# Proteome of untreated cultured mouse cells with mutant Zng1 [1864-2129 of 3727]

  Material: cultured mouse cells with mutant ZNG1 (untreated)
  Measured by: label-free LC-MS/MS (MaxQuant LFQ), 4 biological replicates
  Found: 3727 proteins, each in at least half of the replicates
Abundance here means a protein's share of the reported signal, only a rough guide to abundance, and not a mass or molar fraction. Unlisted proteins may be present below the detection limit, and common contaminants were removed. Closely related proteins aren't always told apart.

rank,gene,protein name,amount (ppm),found in
1864,Rwdd1,RWD domain-containing protein 1,72,4/4
1865,Eif2b1,Translation initiation factor eIF2B subunit alpha,72,4/4
1866,Crot,Peroxisomal carnitine O-octanoyltransferase,72,4/4
1867,Asah1,Acid ceramidase,72,4/4
1868,Ssu72,RNA polymerase II subunit A C-terminal domain phosphatase SSU72,72,4/4
1869,Hectd1,E3 ubiquitin-protein ligase HECTD1,72,4/4
1870,Nop53,Ribosome biogenesis protein NOP53,72,4/4
1871,Ndufb11,"NADH dehydrogenase [ubiquinone] 1 beta subcomplex subunit 11, mitochondrial",72,4/4
1872,Ndufs8,"NADH dehydrogenase [ubiquinone] iron-sulfur protein 8, mitochondrial",72,4/4
1873,Gk,Glycerol kinase,72,4/4
1874,Ddx20,Probable ATP-dependent RNA helicase DDX20,72,4/4
1875,Pgp,Glycerol-3-phosphate phosphatase,72,4/4
1876,Aldh4a1,"Delta-1-pyrroline-5-carboxylate dehydrogenase, mitochondrial",72,4/4
1877,Trmt6,tRNA (adenine(58)-N(1))-methyltransferase non-catalytic subunit TRM6,72,4/4
1878,Wdr4,tRNA (guanine-N(7)-)-methyltransferase non-catalytic subunit WDR4,72,4/4
1879,Ndufs7,"NADH dehydrogenase [ubiquinone] iron-sulfur protein 7, mitochondrial",72,3/4
1880,Tollip,Toll-interacting protein,71,4/4
1881,Aaas,Aladin,71,4/4
1882,Rgl3,Ral guanine nucleotide dissociation stimulator-like 3,71,4/4
1883,Atp6v1f,V-type proton ATPase subunit F,71,3/4
1884,Cul1,Cullin-1,71,4/4
1885,Crkl,Crk-like protein,71,4/4
1886,Ilf3,Interleukin enhancer-binding factor 3,71,4/4
1887,Nol12,Nucleolar protein 12,71,3/4
1888,Baz1a,Bromodomain adjacent to zinc finger domain protein 1A,71,4/4
1889,Lactb2,Endoribonuclease LACTB2,71,4/4
1890,Nnt,"NAD(P) transhydrogenase, mitochondrial",71,4/4
1891,Ctr9,RNA polymerase-associated protein CTR9 homolog,71,4/4
1892,Sypl1,Synaptophysin-like protein 1,71,4/4
1893,Zcchc8,Zinc finger CCHC domain-containing protein 8,71,4/4
1894,Hpf1,Histone PARylation factor 1,71,4/4
1895,Nt5c3b,7-methylguanosine phosphate-specific 5'-nucleotidase,71,4/4
1896,Map4k5,Mitogen-activated protein kinase kinase kinase kinase 5,71,4/4
1897,Nup54,Nuclear pore complex protein Nup54,71,4/4
1898,Specc1,Cytospin-B,71,4/4
1899,Abhd6,Monoacylglycerol lipase ABHD6,70,3/4
1900,Noc3l,Nucleolar complex protein 3 homolog,70,4/4
1901,Lsm14b,Protein LSM14 homolog B,70,3/4
1902,Rab3ip,Rab-3A-interacting protein,70,4/4
1903,Gtf2i,General transcription factor II-I,70,4/4
1904,Pum1,Pumilio homolog 1,70,4/4
1905,Stk38,Serine/threonine-protein kinase 38,70,4/4
1906,Pelo,Protein pelota homolog,70,4/4
1907,Pip4k2c,Phosphatidylinositol 5-phosphate 4-kinase type-2 gamma,70,4/4
1908,Iws1,Protein IWS1 homolog,70,4/4
1909,Sap18,Histone deacetylase complex subunit SAP18,70,3/4
1910,Rrp12,RRP12-like protein,70,4/4
1911,Ero1a,ERO1-like protein alpha,70,4/4
1912,Fhl2,Four and a half LIM domains protein 2,70,4/4
1913,Aldh7a1,Alpha-aminoadipic semialdehyde dehydrogenase,70,4/4
1914,Map6,Microtubule-associated protein 6,70,4/4
1915,Dnajb1,DnaJ homolog subfamily B member 1,70,4/4
1916,Dhx36,ATP-dependent DNA/RNA helicase DHX36,70,4/4
1917,Uap1,UDP-N-acetylhexosamine pyrophosphorylase,70,4/4
1918,Vac14,Protein VAC14 homolog,70,4/4
1919,Tsen34,tRNA-splicing endonuclease subunit Sen34,69,3/4
1920,Lsm3,U6 snRNA-associated Sm-like protein LSm3,69,3/4
1921,Pus1,Pseudouridylate synthase 1 homolog,69,4/4
1922,Wdr5,WD repeat-containing protein 5,69,4/4
1923,Nup107,Nuclear pore complex protein Nup107,69,4/4
1924,Prkacb,cAMP-dependent protein kinase catalytic subunit beta,69,4/4
1925,Dph2,2-(3-amino-3-carboxypropyl)histidine synthase subunit 2,69,4/4
1926,Ap1m1,AP-1 complex subunit mu-1,69,4/4
1927,Ythdf2,YTH domain-containing family protein 2,69,4/4
1928,Ubr4,E3 ubiquitin-protein ligase UBR4,69,4/4
1929,Slc7a5,Large neutral amino acids transporter small subunit 1,69,4/4
1930,Ptges2,Prostaglandin E synthase 2,69,4/4
1931,Mrpl11,Large ribosomal subunit protein uL11m,69,4/4
1932,Nucb1,Nucleobindin-1,69,4/4
1933,Fam107b,Protein FAM107B,69,4/4
1934,Exosc4,Exosome complex component RRP41,69,4/4
1935,Yap1,Transcriptional coactivator YAP1,69,4/4
1936,Rbm42,RNA-binding protein 42,69,4/4
1937,Sacm1l,Phosphatidylinositol-3-phosphatase SAC1,68,4/4
1938,Exoc4,Exocyst complex component 4,68,3/4
1939,Cab39,Calcium-binding protein 39,68,4/4
1940,Mettl1,tRNA (guanine-N(7)-)-methyltransferase,68,4/4
1941,Scyl1,N-terminal kinase-like protein,68,4/4
1942,Nup88,Nuclear pore complex protein Nup88,68,4/4
1943,Urod,Uroporphyrinogen decarboxylase,68,4/4
1944,Smarca4,SWI/SNF-related matrix-associated actin-dependent regulator of chromatin subfamily A member 4,68,4/4
1945,Prps1,Ribose-phosphate pyrophosphokinase 1,68,4/4
1946,Exosc9,Exosome complex component RRP45,68,4/4
1947,Ddx56,Probable ATP-dependent RNA helicase DDX56,68,4/4
1948,Lrpap1,Alpha-2-macroglobulin receptor-associated protein,68,4/4
1949,Tacc2,Transforming acidic coiled-coil-containing protein 2,68,4/4
1950,Ints3,Integrator complex subunit 3,68,4/4
1951,Gm2a,Ganglioside GM2 activator,68,4/4
1952,Carm1,Histone-arginine methyltransferase CARM1,68,4/4
1953,Mphosph10,U3 small nucleolar ribonucleoprotein protein MPP10,68,4/4
1954,Znf326,DBIRD complex subunit ZNF326,68,4/4
1955,Sdcbp,Syntenin-1,68,4/4
1956,Iars2,"Isoleucine--tRNA ligase, mitochondrial",68,4/4
1957,Ankrd17,Ankyrin repeat domain-containing protein 17,68,4/4
1958,Ndufs6,"NADH dehydrogenase [ubiquinone] iron-sulfur protein 6, mitochondrial",68,4/4
1959,Cetn3,Centrin-3,68,4/4
1960,Cul3,Cullin-3,67,4/4
1961,Usp19,Ubiquitin carboxyl-terminal hydrolase 19,67,4/4
1962,Gpn3,GPN-loop GTPase 3,67,4/4
1963,Acsl5,Long-chain-fatty-acid--CoA ligase 5,67,4/4
1964,Syne2,Nesprin-2,67,4/4
1965,Rpp30,Ribonuclease P protein subunit p30,67,4/4
1966,Mtx1,Metaxin-1,67,4/4
1967,Chchd3,MICOS complex subunit Mic19,67,4/4
1968,Dera,Deoxyribose-phosphate aldolase,67,4/4
1969,Tsg101,Tumor susceptibility gene 101 protein,67,4/4
1970,Ppp3ca,Protein phosphatase 3 catalytic subunit alpha,67,4/4
1971,Tmem165,Putative divalent cation/proton antiporter TMEM165,67,3/4
1972,Ptpn13,Tyrosine-protein phosphatase non-receptor type 13,67,4/4
1973,Rab11fip5,Rab11 family-interacting protein 5,67,4/4
1974,Creld2,Protein disulfide isomerase Creld2,67,4/4
1975,Nub1,NEDD8 ultimate buster 1,66,4/4
1976,Pik3c2a,Phosphatidylinositol 4-phosphate 3-kinase C2 domain-containing subunit alpha,66,4/4
1977,Snap23,Synaptosomal-associated protein 23,66,4/4
1978,Poldip3,Polymerase delta-interacting protein 3,66,4/4
1979,Mogs,Mannosyl-oligosaccharide glucosidase,66,4/4
1980,Tradd,Tumor necrosis factor receptor type 1-associated DEATH domain protein,66,4/4
1981,Atp6v0d1,V-type proton ATPase subunit d 1,66,4/4
1982,Mrpl39,Large ribosomal subunit protein mL39,66,4/4
1983,Nrdc,Nardilysin,66,4/4
1984,Pofut1,GDP-fucose protein O-fucosyltransferase 1,66,4/4
1985,Map2k3,Dual specificity mitogen-activated protein kinase kinase 3,66,4/4
1986,Atp6v1d,V-type proton ATPase subunit D,66,4/4
1987,Appl1,DCC-interacting protein 13-alpha,66,4/4
1988,Smarcc2,SWI/SNF complex subunit SMARCC2,66,4/4
1989,Pkp3,Plakophilin-3,66,4/4
1990,Gmppb,Mannose-1-phosphate guanylyltransferase catalytic subunit beta,66,4/4
1991,Ppp1r10,Serine/threonine-protein phosphatase 1 regulatory subunit 10,66,4/4
1992,Marf1,Meiosis regulator and mRNA stability factor 1,66,4/4
1993,Rfk,Riboflavin kinase,66,4/4
1994,Palld,Palladin,66,4/4
1995,Ubtf,Nucleolar transcription factor 1,66,4/4
1996,Mbd3,Methyl-CpG-binding domain protein 3,66,3/4
1997,Cd2bp2,CD2 antigen cytoplasmic tail-binding protein 2,66,4/4
1998,Rela,Transcription factor p65,66,4/4
1999,Phax,Phosphorylated adapter RNA export protein,65,4/4
2000,Mrpl23,Large ribosomal subunit protein uL23m,65,4/4
2001,Vps26b,Vacuolar protein sorting-associated protein 26B,65,4/4
2002,Timm13,Mitochondrial import inner membrane translocase subunit Tim13,65,4/4
2003,Carmil1,F-actin-uncapping protein LRRC16A,65,4/4
2004,Nit2,Omega-amidase NIT2,65,4/4
2005,Sec24b,"SEC24 homolog B, COPII coat complex component",65,4/4
2006,Emc3,ER membrane protein complex subunit 3,65,4/4
2007,Nmt2,Glycylpeptide N-tetradecanoyltransferase 2,65,4/4
2008,Csnk1a1,Casein kinase I isoform alpha,65,4/4
2009,Emc2,ER membrane protein complex subunit 2,65,4/4
2010,Lamtor5,Ragulator complex protein LAMTOR5,65,3/4
2011,Ngdn,Neuroguidin,65,4/4
2012,Trip12,E3 ubiquitin-protein ligase TRIP12,65,4/4
2013,Pnpt1,"Polyribonucleotide nucleotidyltransferase 1, mitochondrial",65,4/4
2014,Atp5me,"ATP synthase F(0) complex subunit e, mitochondrial",65,4/4
2015,Coro1c,Coronin-1C,65,4/4
2016,Rbm10,RNA-binding protein 10,65,4/4
2017,Mpp1,55 kDa erythrocyte membrane protein,65,4/4
2018,Uck2,Uridine-cytidine kinase 2,65,4/4
2019,Cetn2,Centrin-2,65,4/4
2020,S100a6,Protein S100-A6,65,4/4
2021,Noc4l,Nucleolar complex protein 4 homolog,65,4/4
2022,Anapc1,Anaphase-promoting complex subunit 1,65,4/4
2023,Baiap2,BAR/IMD domain-containing adapter protein 2,65,4/4
2024,Nrbp1,Nuclear receptor-binding protein,65,4/4
2025,Enoph1,Enolase-phosphatase E1,65,4/4
2026,Txlna,Alpha-taxilin,64,4/4
2027,Ipo11,Importin-11,64,4/4
2028,Senp3,Sentrin-specific protease 3,64,4/4
2029,Them6,Protein THEM6,64,4/4
2030,Aldoc,Fructose-bisphosphate aldolase C,64,4/4
2031,Nmd3,60S ribosomal export protein NMD3,64,4/4
2032,Mms19,MMS19 nucleotide excision repair protein homolog,64,4/4
2033,Pdhx,"Pyruvate dehydrogenase protein X component, mitochondrial",64,4/4
2034,Klc1,Kinesin light chain 1,64,4/4
2035,Pgrmc2,Membrane-associated progesterone receptor component 2,64,4/4
2036,Nanp,N-acylneuraminate-9-phosphatase,64,4/4
2037,Hdac6,Protein deacetylase HDAC6,64,4/4
2038,Ptpn1,Tyrosine-protein phosphatase non-receptor type 1,64,4/4
2039,Heatr5b,HEAT repeat-containing protein 5B,64,4/4
2040,Comtd1,Catechol O-methyltransferase domain-containing protein 1,64,4/4
2041,Mapk14,Mitogen-activated protein kinase 14,64,4/4
2042,Unc119b,Protein unc-119 homolog B,64,4/4
2043,Srp9,Signal recognition particle 9 kDa protein,64,4/4
2044,Tcerg1,Transcription elongation regulator 1,64,4/4
2045,Coro1b,Coronin-1B,64,4/4
2046,Slc25a12,"Electrogenic aspartate/glutamate antiporter SLC25A12, mitochondrial",64,4/4
2047,Tk1,"Thymidine kinase, cytosolic",64,4/4
2048,Cers5,Ceramide synthase 5,64,4/4
2049,Pfdn6,Prefoldin subunit 6,64,4/4
2050,Chp1,Calcineurin B homologous protein 1,64,4/4
2051,Gigyf2,GRB10-interacting GYF protein 2,64,4/4
2052,Mocs3,Adenylyltransferase and sulfurtransferase MOCS3,64,4/4
2053,Kif4,Chromosome-associated kinesin KIF4,64,4/4
2054,Exosc5,Exosome complex component RRP46,63,4/4
2055,Stam,Signal transducing adapter molecule 1,63,3/4
2056,Cdc73,Parafibromin,63,4/4
2057,Grb7,Growth factor receptor-bound protein 7,63,4/4
2058,Trappc3,Trafficking protein particle complex subunit 3,63,4/4
2059,Mrps7,Small ribosomal subunit protein uS7m,63,4/4
2060,Acot8,Acyl-coenzyme A thioesterase 8,63,4/4
2061,Cisd3,"CDGSH iron-sulfur domain-containing protein 3, mitochondrial",63,4/4
2062,Ccdc134,Coiled-coil domain-containing protein 134,63,4/4
2063,Atg3,Ubiquitin-like-conjugating enzyme ATG3,63,4/4
2064,Ndufa6,NADH dehydrogenase [ubiquinone] 1 alpha subcomplex subunit 6,63,4/4
2065,Cwc15,Spliceosome-associated protein CWC15 homolog,63,3/4
2066,Cyb5r1,NADH-cytochrome b5 reductase 1,63,4/4
2067,Parva,Alpha-parvin,63,4/4
2068,Trim16,Tripartite motif-containing protein 16,63,4/4
2069,Aspscr1,Tether containing UBX domain for GLUT4,63,4/4
2070,Naa20,N-alpha-acetyltransferase 20,63,3/4
2071,Slk,STE20-like serine/threonine-protein kinase,63,4/4
2072,Nup153,Nuclear pore complex protein Nup153,63,4/4
2073,Mrpl16,Large ribosomal subunit protein uL16m,63,4/4
2074,Mrpl41,Large ribosomal subunit protein mL41,63,4/4
2075,Pold1,DNA polymerase delta catalytic subunit,63,4/4
2076,Zranb2,Zinc finger Ran-binding domain-containing protein 2,63,4/4
2077,Mrpl37,Large ribosomal subunit protein mL37,63,4/4
2078,Rai14,Ankycorbin,63,4/4
2079,Rnmt,mRNA cap guanine-N(7) methyltransferase,63,4/4
2080,Atp6ap1,V-type proton ATPase subunit S1,62,4/4
2081,Dctn4,Dynactin subunit 4,62,4/4
2082,Gss,Glutathione synthetase,62,4/4
2083,Eps15l1,Epidermal growth factor receptor substrate 15-like 1,62,4/4
2084,Son,Protein SON,62,4/4
2085,Ndufa12,NADH dehydrogenase [ubiquinone] 1 alpha subcomplex subunit 12,62,4/4
2086,Nif3l1,NIF3-like protein 1,62,4/4
2087,Riox2,Ribosomal oxygenase 2,62,4/4
2088,Nop14,Nucleolar protein 14,62,4/4
2089,Xpo7,Exportin-7,62,4/4
2090,Sptlc2,Serine palmitoyltransferase 2,62,4/4
2091,Syap1,Synapse-associated protein 1,62,4/4
2092,Hspa4l,Heat shock 70 kDa protein 4L,62,4/4
2093,P4ha2,Prolyl 4-hydroxylase subunit alpha-2,62,4/4
2094,Strn,Striatin,62,4/4
2095,Sec62,Translocation protein SEC62,62,4/4
2096,Plin2,Perilipin-2,62,4/4
2097,Fam98a,Protein FAM98A,62,4/4
2098,Thumpd1,THUMP domain-containing protein 1,62,4/4
2099,Trir,Telomerase RNA component interacting RNase,62,3/4
2100,Ubxn4,UBX domain-containing protein 4,61,4/4
2101,Inf2,Inverted formin-2,61,4/4
2102,Alg5,Dolichyl-phosphate beta-glucosyltransferase,61,4/4
2103,Exoc2,Exocyst complex component 2,61,4/4
2104,Esyt1,Extended synaptotagmin-1,61,4/4
2105,Ndrg3,Protein NDRG3,61,4/4
2106,Mre11,Double-strand break repair protein MRE11,61,4/4
2107,Ap3b1,AP-3 complex subunit beta-1,61,4/4
2108,Acadm,"Medium-chain specific acyl-CoA dehydrogenase, mitochondrial",61,4/4
2109,Xab2,Pre-mRNA-splicing factor SYF1,61,4/4
2110,Sting1,Stimulator of interferon genes protein,61,4/4
2111,Nfkb2,Nuclear factor NF-kappa-B p100 subunit,61,4/4
2112,Shtn1,Shootin-1,61,4/4
2113,Rer1,Protein RER1,61,4/4
2114,Lamb1,Laminin subunit beta-1,61,4/4
2115,Itsn2,Intersectin-2,61,4/4
2116,Wdr26,WD repeat-containing protein 26,61,4/4
2117,Gatad2b,Transcriptional repressor p66-beta,60,4/4
2118,Sh3bgrl,Adapter Sh3bgrl,60,4/4
2119,Epb41l2,Band 4.1-like protein 2,60,4/4
2120,Ddx41,Probable ATP-dependent RNA helicase DDX41,60,4/4
2121,Bcl2l1,Bcl-2-like protein 1,60,4/4
2122,Ctbp1,C-terminal-binding protein 1,60,4/4
2123,Cpsf1,Cleavage and polyadenylation specificity factor subunit 1,60,4/4
2124,Mospd2,Motile sperm domain-containing protein 2,60,4/4
2125,Gabarapl2,Gamma-aminobutyric acid receptor-associated protein-like 2,60,4/4
2126,Alkbh5,RNA demethylase ALKBH5,60,4/4
2127,Myg1,MYG1 exonuclease,60,4/4
2128,Ercc6l,DNA excision repair protein ERCC-6-like,60,4/4
2129,Ppp1r11,E3 ubiquitin-protein ligase PPP1R11,60,4/4